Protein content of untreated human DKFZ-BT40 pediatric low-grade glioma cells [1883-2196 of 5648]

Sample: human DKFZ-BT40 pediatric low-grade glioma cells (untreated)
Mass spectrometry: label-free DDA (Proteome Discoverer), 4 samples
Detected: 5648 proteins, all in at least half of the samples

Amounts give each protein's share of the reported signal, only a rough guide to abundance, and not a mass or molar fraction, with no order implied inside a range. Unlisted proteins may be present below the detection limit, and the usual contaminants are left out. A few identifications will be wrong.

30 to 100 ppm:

| gene | accession | protein name |
| --- | --- | --- |
| AASDHPPT | Q9NRN7 | L-aminoadipate-semialdehyde dehydrogenase-phosphopantetheinyl transferase |
| ABCD3 | P28288 | ATP-binding cassette sub-family D member 3 |
| ABI1 | Q8IZP0 | Abl interactor 1 |
| ACACA | Q13085 | Acetyl-CoA carboxylase 1 |
| ACADSB | P45954 | Short/branched chain specific acyl-CoA dehydrogenase, mitochondrial |
| ACOT2 | P49753 | Acyl-coenzyme A thioesterase 2, mitochondrial |
| ACY1 | Q03154 | Aminoacylase-1 |
| ADCY6 | O43306 | Adenylate cyclase type 6 |
| ADGRE5 | P48960 | Adhesion G protein-coupled receptor E5 |
| ADPGK | Q9BRR6 | ADP-dependent glucokinase |
| AFG2A | Q8NB90 | ATPase family gene 2 protein homolog A |
| AHCTF1 | Q8WYP5 | Protein ELYS |
| AKR7A2 | O43488 | Aflatoxin B1 aldehyde reductase member 2 |
| ALKBH7 | Q9BT30 | Alpha-ketoglutarate-dependent dioxygenase alkB homolog 7, mitochondrial |
| ANKFY1 | Q9P2R3 | Rabankyrin-5 |
| ANLN | Q9NQW6 | Anillin |
| APC | P25054 | Adenomatous polyposis coli protein |
| APOBEC3C | Q9NRW3 | DNA dC->dU-editing enzyme APOBEC-3C |
| APOE | P02649 | Apolipoprotein E |
| APOO | Q9BUR5 | MICOS complex subunit MIC26 |
| ARFIP1 | P53367 | Arfaptin-1 |
| ARPP19 | P56211 | cAMP-regulated phosphoprotein 19 |
| ASF1A | Q9Y294 | Histone chaperone ASF1A |
| ATG7 | O95352 | Ubiquitin-like modifier-activating enzyme ATG7 |
| ATXN10 | Q9UBB4 | Ataxin-10 |
| BAZ1B | Q9UIG0 | Tyrosine-protein kinase BAZ1B |
| BCAP29 | Q9UHQ4 | B-cell receptor-associated protein 29 |
| BCAT1 | P54687 | Branched-chain-amino-acid aminotransferase, cytosolic |
| BIN1 | O00499 | Myc box-dependent-interacting protein 1 |
| BLVRB | P30043 | Flavin reductase (NADPH) |
| BRD4 | O60885 | Bromodomain-containing protein 4 |
| BTF3L4 | Q96K17 | Transcription factor BTF3 homolog 4 |
| C11orf68 | Q9H3H3 | UPF0696 protein C11orf68 |
| C1orf198 | Q9H425 | Uncharacterized protein C1orf198 |
| CCDC124 | Q96CT7 | Coiled-coil domain-containing protein 124 |
| CD109 | Q6YHK3 | CD109 antigen |
| CD151 | P48509 | CD151 antigen |
| CDH2 | P19022 | Cadherin-2 |
| CDK5RAP3 | Q96JB5 | CDK5 regulatory subunit-associated protein 3 |
| CEMIP | Q8WUJ3 | Cell migration-inducing and hyaluronan-binding protein |
| CENPV | Q7Z7K6 | Centromere protein V |
| CERS2 | Q96G23 | Ceramide synthase 2 |
| CHMP4B | Q9H444 | Charged multivesicular body protein 4b |
| CHTF18 | Q8WVB6 | Chromosome transmission fidelity protein 18 homolog |
| CIB1 | Q99828 | Calcium and integrin-binding protein 1 |
| CLPB | Q9H078 | Mitochondrial disaggregase |
| CLU | P10909 | Clusterin |
| CMBL | Q96DG6 | Carboxymethylenebutenolidase homolog |
| CNOT2 | Q9NZN8 | CCR4-NOT transcription complex subunit 2 |
| COPS6 | Q7L5N1 | COP9 signalosome complex subunit 6 |
| COX7C | P15954 | Cytochrome c oxidase subunit 7C, mitochondrial |
| CPNE1 | Q99829 | Copine-1 |
| CPSF1 | Q10570 | Cleavage and polyadenylation specificity factor subunit 1 |
| CRKL | P46109 | Crk-like protein |
| CTBP2 | P56545 | C-terminal-binding protein 2 |
| DAD1 | P61803 | Dolichyl-diphosphooligosaccharide--protein glycosyltransferase subunit DAD1 |
| DCTN3 | O75935 | Dynactin subunit 3 |
| DDAH2 | O95865 | Putative hydrolase DDAH2 |
| DDX56 | Q9NY93 | Probable ATP-dependent RNA helicase DDX56 |
| DENR | O43583 | Density-regulated protein |
| DHCR24 | Q15392 | Delta(24)-sterol reductase |
| DHODH | Q02127 | Dihydroorotate dehydrogenase (quinone), mitochondrial |
| DIAPH1 | O60610 | Protein diaphanous homolog 1 |
| DIDO1 | Q9BTC0 | Death-inducer obliterator 1 |
| DIP2B | Q9P265 | Disco-interacting protein 2 homolog B |
| DIS3 | Q9Y2L1 | Exosome complex exonuclease RRP44 |
| DNAJB4 | Q9UDY4 | DnaJ homolog subfamily B member 4 |
| DNAJC11 | Q9NVH1 | DnaJ homolog subfamily C member 11 |
| DNAJC8 | O75937 | DnaJ homolog subfamily C member 8 |
| DNAJC9 | Q8WXX5 | DnaJ homolog subfamily C member 9 |
| DNASE2 | O00115 | Deoxyribonuclease-2-alpha |
| DPM1 | O60762 | Dolichol-phosphate mannosyltransferase subunit 1 |
| DPP7 | Q9UHL4 | Dipeptidyl peptidase 2 |
| DYNLT1 | P63172 | Dynein light chain Tctex-type 1 |
| ECHDC1 | Q9NTX5 | Ethylmalonyl-CoA decarboxylase |
| ECPAS | Q5VYK3 | Proteasome adapter and scaffold protein ECM29 |
| EFL1 | Q7Z2Z2 | Elongation factor-like GTPase 1 |
| EIF2B4 | Q9UI10 | Translation initiation factor eIF2B subunit delta |
| ELOB | Q15370 | Elongin-B |
| ELP1 | O95163 | Elongator complex protein 1 |
| EMG1 | Q92979 | Ribosomal RNA small subunit methyltransferase NEP1 |
| EMSY | Q7Z589 | BRCA2-interacting transcriptional repressor EMSY |
| ENAH | Q8N8S7 | Protein enabled homolog |
| ENG | P17813 | Endoglin |
| ENSEMBL:ENSBTAP00000032840 | ENSEMBL:ENSBTAP00000032840 | (Bos taurus) similar to apolipoprotein B, partial |
| EPS15L1 | Q9UBC2 | Epidermal growth factor receptor substrate 15-like 1 |
| ETFDH | Q16134 | Electron transfer flavoprotein-ubiquinone oxidoreductase, mitochondrial |
| EXOSC7 | Q15024 | Exosome complex component RRP42 |
| EXOSC9 | Q06265 | Exosome complex component RRP45 |
| FAHD1 | Q6P587 | Oxaloacetate tautomerase FAHD1, mitochondrial |
| FAHD2A | Q96GK7 | Oxaloacetate tautomerase FAHD2A, mitochondrial |
| FAM177A1 | Q8N128 | Protein FAM177A1 |
| FLOT2 | Q14254 | Flotillin-2 |
| FMR1 | Q06787 | Fragile X messenger ribonucleoprotein 1 |
| FNDC3B | Q53EP0 | Fibronectin type III domain-containing protein 3B |
| FOSL1 | P15407 | Fos-related antigen 1 |
| FSTL1 | Q12841 | Follistatin-related protein 1 |
| FXN | Q16595 | Frataxin, mitochondrial |
| FXR2 | P51116 | RNA-binding protein FXR2 |
| GAK | O14976 | Cyclin-G-associated kinase |
| GALK1 | P51570 | Galactokinase |
| GBA1 | P04062 | Lysosomal acid glucosylceramidase |
| GJA1 | P17302 | Gap junction alpha-1 protein |
| GNL1 | P36915 | Guanine nucleotide-binding protein-like 1 |
| GOLM1 | Q8NBJ4 | Golgi membrane protein 1 |
| GOPC | Q9HD26 | Golgi-associated PDZ and coiled-coil motif-containing protein |
| GORASP2 | Q9H8Y8 | Golgi reassembly-stacking protein 2 |
| GRK2 | P25098 | Beta-adrenergic receptor kinase 1 |
| GTF2A1 | P52655 | Transcription initiation factor IIA subunit 1 |
| GTF2F1 | P35269 | General transcription factor IIF subunit 1 |
| GYG1 | P46976 | Glycogenin-1 |
| GYS1 | P13807 | Glycogen [starch] synthase, muscle |
| H3-3A | P84243 | Histone H3.3 |
| H3C15 | Q71DI3 | Histone H3.2 |
| HELZ2 | Q9BYK8 | 3'-5' exoribonuclease HELZ2 |
| HINT2 | Q9BX68 | Adenosine 5'-monophosphoramidase HINT2 |
| HM13 | Q8TCT9 | Signal peptide peptidase |
| HMGCL | P35914 | Hydroxymethylglutaryl-CoA lyase, mitochondrial |
| HSPA4L | O95757 | Heat shock 70 kDa protein 4L |
| IDE | P14735 | Insulin-degrading enzyme |
| IDH3B | O43837 | Isocitrate dehydrogenase [NAD] subunit beta, mitochondrial |
| IDH3G | P51553 | Isocitrate dehydrogenase [NAD] subunit gamma, mitochondrial |
| IFI35 | P80217 | Interferon-induced 35 kDa protein |
| IFI44 | Q8TCB0 | Interferon-induced protein 44 |
| IFI44L | Q53G44 | Interferon-induced protein 44-like |
| IST1 | P53990 | IST1 homolog |
| ITCH | Q96J02 | E3 ubiquitin-protein ligase Itchy homolog |
| ITPR3 | Q14573 | Inositol 1,4,5-trisphosphate-gated calcium channel ITPR3 |
| JPT1 | Q9UK76 | Jupiter microtubule associated homolog 1 |
| JPT2 | Q9H910 | Jupiter microtubule associated homolog 2 |
| JUN | P05412 | Transcription factor Jun |
| KDM1A | O60341 | Lysine-specific histone demethylase 1A |
| KIF1C | O43896 | Kinesin-like protein KIF1C |
| KIFC1 | Q9BW19 | Kinesin-like protein KIFC1 |
| LACTB | P83111 | Serine beta-lactamase-like protein LACTB, mitochondrial |
| LAMP1 | P11279 | Lysosome-associated membrane glycoprotein 1 |
| LANCL2 | Q9NS86 | LanC-like protein 2 |
| LASP1 | Q14847 | LIM and SH3 domain protein 1 |
| LEMD3 | Q9Y2U8 | Inner nuclear membrane protein Man1 |
| LIN7C | Q9NUP9 | Protein lin-7 homolog C |
| LRPAP1 | P30533 | Alpha-2-macroglobulin receptor-associated protein |
| LSM2 | Q9Y333 | U6 snRNA-associated Sm-like protein LSm2 |
| LSS | P48449 | Lanosterol synthase |
| LTBP1 | Q14766 | Latent-transforming growth factor beta-binding protein 1 |
| LUC7L3 | O95232 | Luc7-like protein 3 |
| LZTS3 | O60299 | Leucine zipper putative tumor suppressor 3 |
| MAP4K4 | O95819 | Mitogen-activated protein kinase kinase kinase kinase 4 |
| MARCHF5 | Q9NX47 | E3 ubiquitin-protein ligase MARCHF5 |
| MCC | P23508 | Colorectal mutant cancer protein |
| MCMBP | Q9BTE3 | Mini-chromosome maintenance complex-binding protein |
| MIA3 | Q5JRA6 | Transport and Golgi organization protein 1 homolog |
| MKI67 | P46013 | Proliferation marker protein Ki-67 |
| MMS19 | Q96T76 | MMS19 nucleotide excision repair protein homolog |
| MMUT | P22033 | Methylmalonyl-CoA mutase, mitochondrial |
| MPDU1 | O75352 | Mannose-P-dolichol utilization defect 1 protein |
| MPG | P29372 | DNA-3-methyladenine glycosylase |
| MRI1 | Q9BV20 | Methylthioribose-1-phosphate isomerase |
| MRPL13 | Q9BYD1 | Large ribosomal subunit protein uL13m |
| MRPL24 | Q96A35 | Large ribosomal subunit protein uL24m |
| MRPS26 | Q9BYN8 | Small ribosomal subunit protein mS26 |
| MRPS27 | Q92552 | Small ribosomal subunit protein mS27 |
| MRPS7 | Q9Y2R9 | Small ribosomal subunit protein uS7m |
| MRTO4 | Q9UKD2 | mRNA turnover protein 4 homolog |
| MTA2 | O94776 | Metastasis-associated protein MTA2 |
| MTX2 | O75431 | Metaxin-2 |
| NAA50 | Q9GZZ1 | N-alpha-acetyltransferase 50 |
| NAGA | P17050 | Alpha-N-acetylgalactosaminidase |
| NAXD | Q8IW45 | ATP-dependent (S)-NAD(P)H-hydrate dehydratase |
| NCBP2 | P52298 | Nuclear cap-binding protein subunit 2 |
| NCOR2 | Q9Y618 | Nuclear receptor corepressor 2 |
| NDUFA11 | Q86Y39 | NADH dehydrogenase [ubiquinone] 1 alpha subcomplex subunit 11 |
| NDUFA12 | Q9UI09 | NADH dehydrogenase [ubiquinone] 1 alpha subcomplex subunit 12 |
| NDUFAF4 | Q9P032 | NADH dehydrogenase [ubiquinone] 1 alpha subcomplex assembly factor 4 |
| NDUFB1 | O75438 | NADH dehydrogenase [ubiquinone] 1 beta subcomplex subunit 1 |
| NDUFB11 | Q9NX14 | NADH dehydrogenase [ubiquinone] 1 beta subcomplex subunit 11, mitochondrial |
| NDUFB4 | O95168 | NADH dehydrogenase [ubiquinone] 1 beta subcomplex subunit 4 |
| NFKB1 | P19838 | Nuclear factor NF-kappa-B p105 subunit |
| NIF3L1 | Q9GZT8 | NIF3-like protein 1 |
| NOL6 | Q9H6R4 | Nucleolar protein 6 |
| NPLOC4 | Q8TAT6 | Nuclear protein localization protein 4 homolog |
| NPM3 | O75607 | Nucleoplasmin-3 |
| NRP1 | O14786 | Neuropilin-1 |
| NSDHL | Q15738 | Sterol-4-alpha-carboxylate 3-dehydrogenase, decarboxylating |
| NT5C2 | P49902 | Cytosolic purine 5'-nucleotidase |
| NTPCR | Q9BSD7 | Cancer-related nucleoside-triphosphatase |
| NUDCD1 | Q96RS6 | NudC domain-containing protein 1 |
| NUP188 | Q5SRE5 | Nucleoporin NUP188 |
| NUP35 | Q8NFH5 | Nucleoporin NUP35 |
| NUP43 | Q8NFH3 | Nucleoporin Nup43 |
| NUP54 | Q7Z3B4 | Nucleoporin p54 |
| OBSL1 | O75147 | Obscurin-like protein 1 |
| OGFR | Q9NZT2 | Opioid growth factor receptor |
| OGT | O15294 | UDP-N-acetylglucosamine--peptide N-acetylglucosaminyltransferase 110 kDa subunit |
| OPTN | Q96CV9 | Optineurin |
| OSTF1 | Q92882 | Osteoclast-stimulating factor 1 |
| OXSR1 | O95747 | Serine/threonine-protein kinase OSR1 |
| PAIP1 | Q9H074 | Polyadenylate-binding protein-interacting protein 1 |
| PARG | Q86W56 | Poly(ADP-ribose) glycohydrolase |
| PARP14 | Q460N5 | Protein mono-ADP-ribosyltransferase PARP14 |
| PDE12 | Q6L8Q7 | 2',5'-phosphodiesterase 12 |
| PDE4DIP | Q5VU43 | Myomegalin |
| PDS5B | Q9NTI5 | Sister chromatid cohesion protein PDS5 homolog B |
| PEPD | P12955 | Xaa-Pro dipeptidase |
| PEX14 | O75381 | Peroxisomal membrane protein PEX14 |
| PGM2 | Q96G03 | Phosphopentomutase |
| PIEZO1 | Q92508 | Piezo-type mechanosensitive ion channel component 1 |
| PIGS | Q96S52 | GPI-anchor transamidase component PIGS |
| PLGRKT | Q9HBL7 | Plasminogen receptor (KT) |
| POGLUT2 | Q6UW63 | Protein O-glucosyltransferase 2 |
| POLD1 | P28340 | DNA polymerase delta catalytic subunit |
| POLG | P54098 | DNA polymerase subunit gamma-1 |
| PPID | Q08752 | Peptidyl-prolyl cis-trans isomerase D |
| PPIF | P30405 | Peptidyl-prolyl cis-trans isomerase F, mitochondrial |
| PPM1F | P49593 | Protein phosphatase 1F |
| PPP1R12C | Q9BZL4 | Protein phosphatase 1 regulatory subunit 12C |
| PPP1R8 | Q12972 | Nuclear inhibitor of protein phosphatase 1 |
| PRKAA1 | Q13131 | 5'-AMP-activated protein kinase catalytic subunit alpha-1 |
| PROCR | Q9UNN8 | Endothelial protein C receptor |
| PSMD9 | O00233 | 26S proteasome non-ATPase regulatory subunit 9 |
| PTGFRN | Q9P2B2 | Prostaglandin F2 receptor negative regulator |
| PTPA | Q15257 | Serine/threonine-protein phosphatase 2A activator |
| PTPN11 | Q06124 | Tyrosine-protein phosphatase non-receptor type 11 |
| PTPN23 | Q9H3S7 | Tyrosine-protein phosphatase non-receptor type 23 |
| PURB | Q96QR8 | Transcriptional regulator protein Pur-beta |
| PYCR1 | P32322 | Pyrroline-5-carboxylate reductase 1, mitochondrial |
| QPRT | Q15274 | Nicotinate-nucleotide pyrophosphorylase [carboxylating] |
| QSOX2 | Q6ZRP7 | Sulfhydryl oxidase 2 |
| RAB13 | P51153 | Ras-related protein Rab-13 |
| RAB27B | O00194 | Ras-related protein Rab-27B |
| RAB31 | Q13636 | Ras-related protein Rab-31 |
| RALBP1 | Q15311 | RalA-binding protein 1 |
| RAP1GDS1 | P52306 | Rap1 GTPase-GDP dissociation stimulator 1 |
| RAPH1 | Q70E73 | Ras-associated and pleckstrin homology domains-containing protein 1 |
| RBM17 | Q96I25 | Splicing factor 45 |
| RBP1 | P09455 | Retinol-binding protein 1 |
| RCN3 | Q96D15 | Reticulocalbin-3 |
| RCSD1 | Q6JBY9 | CapZ-interacting protein |
| REPS1 | Q96D71 | RalBP1-associated Eps domain-containing protein 1 |
| REXO1 | Q8N1G1 | RNA exonuclease 1 homolog |
| RFC2 | P35250 | Replication factor C subunit 2 |
| RHEB | Q15382 | GTP-binding protein Rheb |
| RIF1 | Q5UIP0 | Telomere-associated protein RIF1 |
| RIGI | O95786 | Antiviral innate immune response receptor RIG-I |
| RNMT | O43148 | mRNA cap guanine-N(7) methyltransferase |
| RPRD1A | Q96P16 | Regulation of nuclear pre-mRNA domain-containing protein 1A |
| RRAGB | Q5VZM2 | Ras-related GTP-binding protein B |
| SAFB2 | Q14151 | Scaffold attachment factor B2 |
| SASH1 | O94885 | SAM and SH3 domain-containing protein 1 |
| SEC24D | O94855 | Protein transport protein Sec24D |
| SEC62 | Q99442 | Translocation protein SEC62 |
| SEH1L | Q96EE3 | Nucleoporin SEH1 |
| SEPHS1 | P49903 | Selenide, water dikinase 1 |
| SF3B5 | Q9BWJ5 | Splicing factor 3B subunit 5 |
| SF3B6 | Q9Y3B4 | Splicing factor 3B subunit 6 |
| SGPL1 | O95470 | Sphingosine-1-phosphate lyase 1 |
| SGSH | P51688 | N-sulphoglucosamine sulphohydrolase |
| SKIC3 | Q6PGP7 | Superkiller complex protein 3 |
| SLC25A1 | P53007 | Tricarboxylate transport protein, mitochondrial |
| SMAP | O00193 | Small acidic protein |
| SNX8 | Q9Y5X2 | Sorting nexin-8 |
| SPCS3 | P61009 | Signal peptidase complex subunit 3 |
| SPNS1 | Q9H2V7 | Protein spinster homolog 1 |
| SQSTM1 | Q13501 | Sequestosome-1 |
| SRP54 | P61011 | Signal recognition particle subunit SRP54 |
| SSH1 | Q8WYL5 | Protein phosphatase Slingshot homolog 1 |
| STX12 | Q86Y82 | Syntaxin-12 |
| SUGP2 | Q8IX01 | SURP and G-patch domain-containing protein 2 |
| SURF4 | O15260 | Surfeit locus protein 4 |
| TAF15 | Q92804 | TATA-binding protein-associated factor 2N |
| TECR | Q9NZ01 | Very-long-chain enoyl-CoA reductase |
| TFAM | Q00059 | Transcription factor A, mitochondrial |
| TGFB1I1 | O43294 | Transforming growth factor beta-1-induced transcript 1 protein |
| THOC1 | Q96FV9 | THO complex subunit 1 |
| THSD4 | Q6ZMP0 | Thrombospondin type-1 domain-containing protein 4 |
| THYN1 | Q9P016 | Thymocyte nuclear protein 1 |
| TIA1 | P31483 | Cytotoxic granule associated RNA binding protein TIA1 |
| TIMM22 | Q9Y584 | Mitochondrial import inner membrane translocase subunit Tim22 |
| TIMM50 | Q3ZCQ8 | Mitochondrial import inner membrane translocase subunit TIM50 |
| TKFC | Q3LXA3 | Triokinase/FMN cyclase |
| TLE3 | Q04726 | Transducin-like enhancer protein 3 |
| TM9SF2 | Q99805 | Transmembrane 9 superfamily member 2 |
| TM9SF4 | Q92544 | Transmembrane 9 superfamily member 4 |
| TMEM214 | Q6NUQ4 | Transmembrane protein 214 |
| TNPO3 | Q9Y5L0 | Transportin-3 |
| TP53 | P04637 | Cellular tumor antigen p53 |
| TRIM3 | O75382 | Tripartite motif-containing protein 3 |
| TRMT112 | Q9UI30 | Multifunctional methyltransferase subunit TRM112-like protein |
| TUBGCP3 | Q96CW5 | Gamma-tubulin complex component 3 |
| UBE2E3 | Q969T4 | Ubiquitin-conjugating enzyme E2 E3 |
| UBR1 | Q8IWV7 | E3 ubiquitin-protein ligase UBR1 |
| UBXN7 | O94888 | UBX domain-containing protein 7 |
| UFC1 | Q9Y3C8 | Ubiquitin-fold modifier-conjugating enzyme 1 |
| UFM1 | P61960 | Ubiquitin-fold modifier 1 |
| UNC45A | Q9H3U1 | Protein unc-45 homolog A |
| USP36 | Q9P275 | Ubiquitin carboxyl-terminal hydrolase 36 |
| USP39 | Q53GS9 | Ubiquitin carboxyl-terminal hydrolase 39 |
| USP8 | P40818 | Ubiquitin carboxyl-terminal hydrolase 8 |
| VAMP2 | P63027 | Vesicle-associated membrane protein 2 |
| VAMP7 | P51809 | Vesicle-associated membrane protein 7 |
| VPS50 | Q96JG6 | Syndetin |
| VWA8 | A3KMH1 | von Willebrand factor A domain-containing protein 8 |
| WASHC2A | Q641Q2 | WASH complex subunit 2A |
| WDR43 | Q15061 | WD repeat-containing protein 43 |
| WDR82 | Q6UXN9 | WD repeat-containing protein 82 |
| WNK1 | Q9H4A3 | Serine/threonine-protein kinase WNK1 |
| WNT5A | P41221 | Protein Wnt-5a |
| XPO7 | Q9UIA9 | Exportin-7 |
| XRN1 | Q8IZH2 | 5'-3' exoribonuclease 1 |
| ZC3H13 | Q5T200 | Zinc finger CCCH domain-containing protein 13 |
| ZNF638 | Q14966 | Zinc finger protein 638 |
| ZNF687 | Q8N1G0 | Zinc finger protein 687 |

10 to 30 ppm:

| gene | accession | name |
| --- | --- | --- |
| BLVRA | P53004 | Biliverdin reductase A |
| PALLD | Q8WX93 | Palladin |
| TRRAP | Q9Y4A5 | Transformation/transcription domain-associated protein |